# Pkig cAMP-dependent protein kinase inhibitor gamma, Rattus norvegicus

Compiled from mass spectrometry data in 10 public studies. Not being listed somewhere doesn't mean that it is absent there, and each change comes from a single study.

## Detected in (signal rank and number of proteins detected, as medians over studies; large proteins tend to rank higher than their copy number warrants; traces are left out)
• cardiomyocytes  rank 2200 of 4000 (1 study)
• heart  rank 2800 of 5400 (2 studies, 2000 to 3500)
• testis  rank 3200 of 5600 (1 study)
• right atrium  rank 3200 of 5700 (1 study)
• cerebellum molecular layer  rank 3200 of 5100 (1 study)
• left atrium  rank 3400 of 5600 (1 study)
• hippocampus  rank 4300 of 8500 (2 studies, 2900 to 5700)
• left ventricle  rank 3700 of 5400 (1 study)
• bone marrow mesenchymal stromal cells  rank 5000 of 7300 (1 study)

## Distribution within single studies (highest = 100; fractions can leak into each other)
• right atrium 100, left atrium 92, left ventricle 65, right ventricle 46

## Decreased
• angiotumoroid (tumor cells plus microvascular fragments) vs tumor cell spheroid, in angiotumoroids of primary rat breast tumor cells co-cultured with adipose-derived microvascular fragments in low-attachment culture vs spheroids of primary rat breast tumor cells grown in low-attachment culture: 3× (n=4)

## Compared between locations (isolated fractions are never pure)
• right atrium vs right ventricle, in heart tissue of rats: 2.2× higher (n=3)